Vioprolide A photoaffinity probe (1 µM) pull-down from human Jurkat T-leukemia cells versus DMSO

Vioprolide A is a cytotoxic cyclic peptolide from the myxobacterium Cystobacter violaceus. Jurkat cells, a human T-cell acute lymphoblastic leukemia line, were treated in culture with a UV-activatable, alkyne-bearing vioprolide A probe or with DMSO, then irradiated to crosslink the probe to nearby proteins. Labelled proteins were attached to a biotin linker by click chemistry and enriched on avidin beads.

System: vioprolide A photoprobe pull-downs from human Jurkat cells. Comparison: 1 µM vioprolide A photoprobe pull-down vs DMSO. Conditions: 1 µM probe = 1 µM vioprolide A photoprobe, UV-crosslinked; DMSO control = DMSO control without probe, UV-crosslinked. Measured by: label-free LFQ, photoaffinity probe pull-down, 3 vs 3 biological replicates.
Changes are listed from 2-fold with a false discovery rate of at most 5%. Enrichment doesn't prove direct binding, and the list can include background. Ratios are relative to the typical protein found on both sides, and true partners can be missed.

Of 2578 proteins tested, 5 were enriched.

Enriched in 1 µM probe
ZMPSTE24: 2.9x; CD3E: 2.8x; CTSD: 2.5x; COMT: 2.2x; HMOX2: 2x.

The enriched proteins are mostly membrane-associated: ZMPSTE24 and HMOX2 sit in the endoplasmic reticulum, cathepsin D is lysosomal, and CD3 epsilon belongs to the T-cell receptor complex on the cell surface. NOP14, the target assigned to the unmodified compound by thermal profiling, is not among the enriched proteins. Photoaffinity probes can label such membrane proteins without their being functional targets.